== Homo sapiens RRS1 (Ribosome biogenesis regulatory protein homolog) (entries 1 to 270 of 810) ==

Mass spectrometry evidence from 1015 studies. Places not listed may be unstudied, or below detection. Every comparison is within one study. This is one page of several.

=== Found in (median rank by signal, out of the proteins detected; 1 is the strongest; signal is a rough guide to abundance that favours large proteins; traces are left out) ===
NCI-H929 cells	rank 500 of 8500 (1 study)
PEO1 cells	rank 470 of 6300 (1 study)
Flp-In T-REx 293 cells	rank 560 of 8300 (1 study)
RC-K8 cells	rank 560 of 7800 (1 study)
TIG-3 cells	rank 550 of 6700 (1 study)
RCC4 cells	rank 570 of 6300 (1 study)
OV231 cells	rank 640 of 7200 (1 study)
KYSE-270 cells	rank 700 of 8300 (1 study)
imBMEP-A cells	rank 470 of 3500 (1 study)
embryonic stem cells	rank 710 of 7100 (6 studies, 520 to 1200)
iPSC-derived endothelial cells	rank 730 of 6700 (1 study)
LNCaP AI cells	rank 740 of 6700 (1 study)
1BR3-hTERT cells	rank 800 of 7400 (1 study)
PSN1 cells	rank 880 of 8900 (1 study)
pancreatic cancer cells	rank 770 of 6300 (3 studies, 710 to 1900)
stem cell-derived cerebral organoids	rank 730 of 5600 (1 study)
SW1990 cells	rank 830 of 7000 (1 study)
1321N1 cells	rank 1100 of 11000 (1 study)
SK-MEL-2 cells	rank 830 of 6600 (1 study)
prostate tumor orthograft (Homo sapiens with Mus musculus)	rank 560 of 3000 (1 study)
SK-MEL-147 cells	rank 940 of 8000 (1 study)
Flp-In 293 cells	rank 920 of 7700 (1 study)
HT-1080 cells	rank 750 of 5000 (5 studies, 420 to 1300)
SK-N-BE(2) cells (Homo sapiens with Human alphaherpesvirus 3)	rank 800 of 5600 (1 study)
BE(2)-C cells	rank 790 of 5400 (2 studies, 660 to 920)
trophectoderm-like cells	rank 1000 of 8600 (1 study)
HMC3 cells	rank 1000 of 8100 (2 studies, 860 to 1200)
H441 cells	rank 1000 of 7600 (3 studies, 980 to 1800)
N/TERT-1 keratinocytes	rank 950 of 6900 (1 study)
hematopoietic stem cells	rank 680 of 3500 (1 study)
giant cell tumor of bone cells	rank 970 of 7000 (1 study)
KMS-34 cells	rank 790 of 4700 (1 study)
LS180 cells	rank 1200 of 11000 (1 study)
induced pluripotent stem cells	rank 1000 of 7200 (19 studies, middle half 830 to 1500)
OVCAR-3 cells	rank 1100 of 8700 (2 studies, 830 to 1400)
SU.86.86 cells	rank 1000 of 7900 (1 study)
BPH1 cells	rank 470 of 1600 (1 study)
colon organoids	rank 1000 of 7500 (1 study)
pericytes (Homo sapiens with Severe acute respiratory syndrome coronavirus 2)	rank 960 of 6500 (1 study)
BLM cells	rank 1100 of 7700 (1 study)
gastric cancer cell lines	rank 1000 of 7500 (1 study)
OCI-AML2 cells	rank 870 of 5200 (2 studies, 570 to 1200)
MelJuSo cells	rank 850 of 5000 (2 studies, 840 to 860)
MEG-01 cells	rank 1000 of 7300 (2 studies, 960 to 1100)
pluripotent stem cells	rank 920 of 5600 (1 study)
ovarian clear cell carcinoma cells	rank 950 of 6100 (1 study)
NALM-6 cells	rank 1100 of 8100 (1 study)
CD4+ T cells	rank 1100 of 7700 (2 studies, 650 to 1500)
A375R cells	rank 930 of 5600 (1 study)
proximal tubular epithelial cells	rank 990 of 6400 (1 study)
MD55A3 cells	rank 1100 of 7700 (1 study)
MIA PaCa-2 cells	rank 920 of 5200 (11 studies, middle half 820 to 1200)
A549 cells (Homo sapiens with Human adenovirus C serotype 5)	rank 950 of 5600 (1 study)
pericytes (Homo sapiens with Human immunodeficiency virus 1 with Severe acute respiratory syndrome coronavirus 2)	rank 1000 of 6500 (1 study)
Huh7 cells (Homo sapiens with MERS coronavirus)	rank 1100 of 6900 (1 study)
SK-N-BE(2)-C cells	rank 890 of 4700 (1 study)
LP-1 cells	rank 1200 of 8100 (1 study)
H9 embryonic stem cells	rank 900 of 4600 (1 study)
KCNR cells	rank 1300 of 8700 (1 study)
SK-MEL-28 cells	rank 1100 of 7000 (2 studies, 990 to 1300)
Huh7 cells	rank 1100 of 7000 (12 studies, middle half 860 to 1300)
GP2d cells	rank 1100 of 6200 (1 study)
cultured breast cell line	rank 1100 of 6900 (1 study)
H460 cells	rank 930 of 4800 (2 studies, 860 to 1000)
SNU-C5 cells (Homo sapiens with Escherichia coli)	rank 1300 of 9100 (1 study)
JJN-3 cells	rank 1200 of 8400 (1 study)
RPMI-8226 cells	rank 1100 of 6200 (2 studies, 1000 to 1100)
A375 cells	rank 1000 of 5900 (14 studies, middle half 590 to 1200)
RMG-1 cells	rank 690 of 2500 (1 study)
RKO cells	rank 1000 of 5200 (9 studies, middle half 670 to 1000)
valve interstitial cells	rank 1200 of 7600 (1 study)
D283 Med cells	rank 1400 of 9600 (1 study)
LUHMES cells	rank 960 of 4700 (2 studies, 790 to 1100)
Panc-1 cells	rank 1000 of 5600 (8 studies, middle half 900 to 1200)
embryoid bodies	rank 1200 of 7200 (1 study)
HL-60 cells	rank 1000 of 5500 (4 studies, 820 to 1600)
T-REx-293 cells	rank 1200 of 7100 (2 studies, 1000 to 1400)
SNU-C5 cells	rank 1300 of 8000 (1 study)
DU145 cells	rank 1100 of 6200 (2 studies, 460 to 1800)
hTERT RPE-1 cells	rank 1200 of 7100 (3 studies, 1100 to 2000)
HD-MB03 cells	rank 960 of 4300 (2 studies, 680 to 1200)
RD cells	rank 1300 of 7700 (2 studies, 1200 to 1300)
HCT116 cells	rank 1100 of 5400 (32 studies, middle half 770 to 1300)
stem cell-derived islets	rank 1000 of 4700 (1 study)
VL-17A cells	rank 1100 of 6100 (1 study)
iPSC-derived cardiomyocyte differentiation culture	rank 970 of 4400 (1 study)
HAP1 cells	rank 1200 of 7100 (10 studies, middle half 1100 to 1300)
Mast97 cells	rank 1400 of 8700 (1 study)
Burkitt lymphoma tumor	rank 1000 of 4900 (1 study)
tumor	rank 1200 of 6200 (1 study)
BT-20 cells	rank 1300 of 8100 (1 study)
luminal progenitor cells	rank 1100 of 5800 (1 study)
NCI-H1568 cells	rank 1300 of 7200 (1 study)
Panc 10.05 cells	rank 1100 of 5500 (1 study)
MAST109 cells	rank 1400 of 8700 (1 study)
H1299 cells	rank 1300 of 7300 (3 studies, 760 to 4100)
BT-549 cells	rank 1300 of 7000 (3 studies, 1200 to 2200)
colon cancer cells	rank 1200 of 6100 (1 study)
breast cell lines	rank 730 of 2300 (1 study)
pericytes	rank 1200 of 6500 (1 study)
PLB-985 cells	rank 1200 of 5900 (1 study)
SQ20B cells	rank 860 of 3200 (1 study)
A2780 cells	rank 1200 of 6100 (4 studies, 730 to 2400)
WM-266-4 cells	rank 760 of 2500 (1 study)
AC16 cells (Homo sapiens with Severe acute respiratory syndrome coronavirus 2)	rank 1000 of 4400 (1 study)
HEK293T cells	rank 1100 of 5400 (44 studies, middle half 740 to 1600)
cultured cancer cells	rank 1400 of 8300 (1 study)
breast	rank 1200 of 5900 (1 study)
NCI-H660 cells	rank 1500 of 9500 (1 study)
CuFi-5 cells	rank 950 of 3700 (1 study)
KM12SM cells	rank 1300 of 6700 (1 study)
HFFF2 cells	rank 1300 of 6700 (1 study)
HSC-6 cells	rank 900 of 3200 (1 study)
SIG-M5 cells	rank 1200 of 5800 (1 study)
KM12C cells	rank 1300 of 6800 (1 study)
CHME3 cells	rank 970 of 3800 (1 study)
KG-1 cells	rank 1200 of 6000 (1 study)
HEK293 cells	rank 1200 of 6100 (41 studies, middle half 850 to 1700)
AMO-1 cells	rank 1000 of 3900 (2 studies, 870 to 1100)
A431/CCKBR cells	rank 950 of 3500 (1 study)
HepG2 cells	rank 1300 of 6200 (19 studies, middle half 1000 to 1900)
A549 cells (Homo sapiens with Simian adenovirus Y25 with Severe acute respiratory syndrome coronavirus 2)	rank 1300 of 6400 (1 study)
Calu-3 cells	rank 1400 of 7400 (2 studies, 1300 to 1500)
HEK293T cells (Homo sapiens with Severe acute respiratory syndrome coronavirus 2)	rank 1200 of 5200 (1 study)
epidermis	rank 830 of 2600 (1 study)
fibroblasts (Homo sapiens with human cytomegalovirus)	rank 1300 of 6600 (1 study)
HEK293 Flp-In cells	rank 1500 of 8400 (1 study)
OPM-2 cells	rank 1500 of 8100 (1 study)
UM-UC-3 cells	rank 1000 of 4100 (2 studies, 960 to 1100)
cholangiocytes	rank 1400 of 7500 (1 study)
A549 cells (Homo sapiens with Influenza A virus)	rank 1400 of 7100 (4 studies, 670 to 1600)
prostate cancer cells	rank 1100 of 4500 (4 studies, 230 to 1300)
H1688 cells	rank 760 of 2200 (1 study)
HEK293T cells (Homo sapiens with Human immunodeficiency virus 1)	rank 460 of 800 (1 study)
HepAD38 cells	rank 1100 of 4400 (1 study)
MOLM-13 cells	rank 1400 of 7600 (2 studies, 1300 to 1500)
metastatic pancreatic ductal adenocarcinoma tumor	rank 1400 of 7000 (1 study)
LNCaP cells	rank 1200 of 5000 (8 studies, middle half 940 to 1400)
JSQ-3 cells	rank 940 of 3300 (1 study)
SW480 cells	rank 1400 of 6700 (8 studies, middle half 1000 to 1600)
WM239A cells	rank 1400 of 7200 (1 study)
iPS cells	rank 1000 of 3800 (4 studies, 910 to 1400)
OE33 cells	rank 1200 of 5500 (1 study)
lymphoblastoid cells	rank 870 of 2700 (1 study)
LPS141 cells	rank 1400 of 6600 (1 study)
Ishikawa cells	rank 1400 of 6800 (1 study)
HT-29 cells	rank 1400 of 7100 (6 studies, 690 to 1800)
143B cells	rank 1100 of 4500 (1 study)
iPSC-derived cardioids	rank 1200 of 4600 (1 study)
K562 cells	rank 1300 of 6100 (21 studies, middle half 1000 to 1800)
SK-N-SH cells (Homo sapiens with Severe acute respiratory syndrome coronavirus 2)	rank 1200 of 4600 (1 study)
HUVEC-CS cells	rank 1300 of 5900 (1 study)
SGBS preadipocytes	rank 880 of 2600 (1 study)
A431 cells	rank 1400 of 6200 (4 studies, 290 to 2600)
HFFF2 cells (Homo sapiens with Human betaherpesvirus 5)	rank 1400 of 6800 (1 study)
THP-1 cells (Homo sapiens with Semliki Forest virus)	rank 1200 of 4900 (1 study)
HEL92.1.7 cells	rank 1300 of 5800 (1 study)
RD cells (Homo sapiens with Enterovirus A71)	rank 890 of 2600 (1 study)
HaCaT cells	rank 1100 of 3900 (7 studies, 760 to 1900)
JHOC-5 cells	rank 1500 of 6900 (2 studies, 940 to 2000)
SEM cells	rank 1600 of 8100 (1 study)
dermal microvascular endothelial cells	rank 1500 of 6700 (2 studies, 1400 to 1500)
SH-SY5Y cells	rank 1600 of 7500 (13 studies, middle half 1200 to 2300)
MDA-MB-435 cells	rank 810 of 2000 (1 study)
OCI-AML5 cells	rank 1400 of 5900 (1 study)
SKM-1 cells	rank 1400 of 6000 (1 study)
DAOY cells	rank 1400 of 5900 (2 studies, 660 to 2100)
U-87 MG cells	rank 1600 of 7400 (3 studies, 1500 to 1900)
HEK293T cells (Homo sapiens with Human immunodeficiency virus 2)	rank 520 of 820 (1 study)
Caco-2 cells (Homo sapiens with Severe acute respiratory syndrome coronavirus 2)	rank 1300 of 5100 (4 studies, 800 to 2100)
HPNE cells	rank 1300 of 4900 (1 study)
mobilized peripheral blood CD34+ cells	rank 1700 of 8300 (1 study)
fibroblasts (Homo sapiens with Human betaherpesvirus 5)	rank 1500 of 6900 (1 study)
SCaBER cells	rank 1300 of 5400 (1 study)
BJ-5ta cells	rank 1500 of 6400 (1 study)
iPSC-derived neurons	rank 1500 of 6900 (5 studies, 610 to 3400)
SCC-25 cells	rank 1000 of 3300 (1 study)
A549 cells	rank 1400 of 6200 (29 studies, middle half 1300 to 2000)
A1847 cells	rank 1200 of 4400 (1 study)
MCF7 and T47D cells	rank 1600 of 7400 (1 study)
SW480 and SW620 cells	rank 1100 of 3700 (1 study)
HEL cells	rank 1400 of 5500 (1 study)
LNCaP-abl cells	rank 800 of 1900 (1 study)
SCC13 cells	rank 1200 of 4400 (1 study)
OV81.2 cells	rank 1600 of 7200 (1 study)
U937 cells	rank 1400 of 5400 (6 studies, 1200 to 1400)
mesenchymal stem cells	rank 1500 of 6300 (3 studies, 1400 to 2200)
EA.hy926 cells	rank 1600 of 7900 (2 studies, 1500 to 1800)
Patu-T cells	rank 980 of 2800 (1 study)
RS4;11 cells	rank 1400 of 5800 (1 study)
A549-ACE2 cells (Homo sapiens with Severe acute respiratory syndrome coronavirus 2)	rank 1400 of 5700 (3 studies, 960 to 2900)
NCH82 cells	rank 960 of 2600 (1 study)
SKOV3-IP1 cells	rank 1500 of 6300 (1 study)
adipose-derived stem cells	rank 1000 of 3100 (1 study)
epidermal keratinocytes	rank 1100 of 3400 (2 studies, 970 to 1200)
RH36 cells	rank 1200 of 4300 (1 study)
UT-7 cells	rank 1500 of 5900 (1 study)
hCMEC/D3 cells	rank 1400 of 5500 (2 studies, 810 to 2000)
KG-1a cells	rank 1500 of 6000 (1 study)
urothelial cells (Homo sapiens with BK polyomavirus)	rank 1700 of 7500 (1 study)
Hs 578T cells	rank 1400 of 5600 (2 studies, 680 to 2200)
T-ALL cells	rank 1700 of 7500 (1 study)
osteosarcoma cells	rank 1600 of 7100 (1 study)
HFFF-TERT fibroblasts (Homo sapiens with Vaccinia virus)	rank 1600 of 6900 (2 studies, 1300 to 2000)
SW620 cells	rank 1600 of 6500 (5 studies, 1300 to 1700)
iPSC-derived cardiac cells	rank 1600 of 6800 (1 study)
naive pluripotent stem cells	rank 1300 of 4300 (1 study)
CD8+ CAR-T cells	rank 1500 of 6400 (1 study)
OCI-AML3 cells	rank 1300 of 4300 (3 studies, 920 to 1400)
A549-ACE2 cells	rank 1500 of 5700 (3 studies, 960 to 2700)
MEL202 R625G-DEG cells	rank 1700 of 7900 (1 study)
patient-derived tumoroids	rank 1600 of 6600 (1 study)
NCI-H23 cells	rank 1400 of 5400 (2 studies, 460 to 2400)
Huh7 cells (Homo sapiens with Severe acute respiratory syndrome coronavirus 2)	rank 1500 of 5900 (2 studies, 1200 to 1800)
HFFF-TERT fibroblasts	rank 1600 of 6900 (2 studies, 1200 to 2000)
Purkinje cells	rank 1100 of 3400 (1 study)
MCF10A cells	rank 1300 of 4500 (10 studies, middle half 1000 to 1600)
leukemic stem/progenitor cells	rank 1700 of 7800 (1 study)
urothelial cells	rank 1700 of 7500 (1 study)
NB1 cells	rank 1800 of 8300 (2 studies)
tumor pericytes	rank 1500 of 5600 (1 study)
aortic smooth muscle cells	rank 1400 of 5300 (1 study)
MV4-11 cells	rank 1600 of 6300 (6 studies, 890 to 2500)
KM12 cells	rank 1500 of 5500 (2 studies)
EGI-1 cells	rank 1500 of 5800 (1 study)
low-grade serous ovarian carcinoma cell lines	rank 1500 of 5500 (1 study)
blastocyst	rank 1500 of 5800 (1 study)
kidney tubular epithelial cells	rank 1900 of 9200 (1 study)
NCI-H2030 cells	rank 1500 of 5600 (2 studies, 1200 to 1900)
glioblastoma stem cells	rank 1000 of 2500 (1 study)
U2OS cells	rank 1400 of 4700 (16 studies, middle half 1200 to 1700)
ERα-CALUX cells	rank 1400 of 4700 (1 study)
451Lu cells	rank 1300 of 4000 (1 study)
1411H cells	rank 940 of 2100 (1 study)
THP-1 macrophages	rank 1400 of 4800 (9 studies, middle half 1300 to 1500)
Ramos cells	rank 1400 of 4500 (5 studies, 700 to 3100)
mammary xenograft tumor (Homo sapiens with Mus musculus)	rank 1900 of 8100 (1 study)
VCaP cells	rank 1600 of 6300 (2 studies, 1600 to 1700)
THP-1 macrophages (Homo sapiens with Vaccinia virus)	rank 1800 of 7200 (1 study)
Hep3B2.1-7 cells	rank 1700 of 6600 (1 study)
A549-hACE2 cells (Homo sapiens with Severe acute respiratory syndrome coronavirus 2)	rank 1700 of 6700 (1 study)
22Rv1 cells	rank 1500 of 5100 (9 studies, middle half 1100 to 2000)
ES-2 cells	rank 1500 of 4800 (1 study)
bone marrow mesenchymal stem cells	rank 1600 of 5500 (2 studies, 1300 to 1800)
U1 cells (Homo sapiens with Human immunodeficiency virus 1)	rank 1700 of 6400 (1 study)
EOL-1 cells	rank 1600 of 5900 (1 study)
ChiPS4 cells	rank 1300 of 3900 (1 study)
NCI-H1975 cells	rank 1600 of 5500 (2 studies, 1500 to 1700)
hepatic stellate cells	rank 1700 of 6400 (1 study)
renal proximal tubular epithelial cells	rank 1800 of 7500 (1 study)
OMM2.3 cells	rank 1200 of 3300 (1 study)
MM.1S cells	rank 1600 of 5600 (8 studies, middle half 1400 to 1900)
QBI-293 cells	rank 1800 of 7000 (1 study)
OVCAR-8 cells	rank 1700 of 6300 (2 studies)
NLF cells	rank 1300 of 3600 (1 study)
LS174T cells	rank 1500 of 4700 (2 studies, 1400 to 1500)
neural progenitor cells	rank 1700 of 6500 (4 studies, 1400 to 2600)
SUIT-2 cells	rank 1000 of 2300 (2 studies, 920 to 1100)
cancer cell lines	rank 1800 of 6900 (2 studies, 1300 to 2300)
renal proximal tubular epithelial cells (Homo sapiens with BK polyomavirus)	rank 1900 of 7500 (1 study)
DLD-1 cells	rank 1300 of 3800 (9 studies, middle half 1300 to 1400)
SD-1 cells	rank 1600 of 5700 (1 study)
brain endothelial cells	rank 2000 of 8500 (1 study)
MDA-MB-468 cells	rank 1600 of 5600 (5 studies, 1300 to 2100)
SNU-423 cells	rank 1800 of 6600 (1 study)
NB4 cells	rank 1500 of 4900 (2 studies, 1400 to 1600)
MCF-7 cells	rank 1600 of 5200 (26 studies, middle half 1100 to 2000)
A549-hACE2 cells	rank 1800 of 6700 (1 study)
PL-21 cells	rank 1700 of 5700 (1 study)
MM6 cells	rank 1700 of 5900 (1 study)